Staphylococcus aureus SAOUHSC_00555 (Hydrolase, haloacid dehalogenase-like)

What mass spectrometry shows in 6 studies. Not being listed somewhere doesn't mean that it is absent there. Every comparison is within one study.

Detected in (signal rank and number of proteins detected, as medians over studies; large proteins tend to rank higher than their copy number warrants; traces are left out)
cultured cells  rank 590 of 1500 (5 studies, 170 to 800)

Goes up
monensin-resistant mutant 2 vs susceptible parent strain [Staphylococcus aureus USA300 JE2 strains grown in Mueller-Hinton broth]: 2.9x (n=2)
monensin-resistant mutant 3 vs susceptible parent strain [Staphylococcus aureus USA300 JE2 strains grown in Mueller-Hinton broth]: 1.5x (n=2)
monensin-resistant mutant 4 vs susceptible parent strain [Staphylococcus aureus USA300 JE2 strains grown in Mueller-Hinton broth]: 2.5x (n=2)

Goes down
pknB deletion vs wild type [Staphylococcus aureus cultures exposed to acidic DMEM]: 1.6x (n=4)
3.13 µM I16 vs DMSO, stationary phase [Staphylococcus aureus NCTC 8325 cultures in stationary growth phase]: 1.6x (n=3)

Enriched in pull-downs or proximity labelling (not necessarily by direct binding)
ABP4 probe (5 uM) vs DMSO [activity-based probe pull-downs from Staphylococcus aureus cells]: 2.2x (n=3)

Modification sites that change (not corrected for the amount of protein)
S111 phosphorylation (Q2G0K5): stp deletion vs wild type [Staphylococcus aureus cultures exposed to acidic DMEM]: 2.4x lower (n=4)
S111 phosphorylation (Q2G0K5): pknB deletion vs wild type [Staphylococcus aureus cultures exposed to acidic DMEM]: 1.7x lower (n=4)
S111 phosphorylation (Q2G0K5): stp deletion vs wild type, both at pH 5.5 [Staphylococcus aureus NCTC 8325 cells]: 1.8x lower (n=4)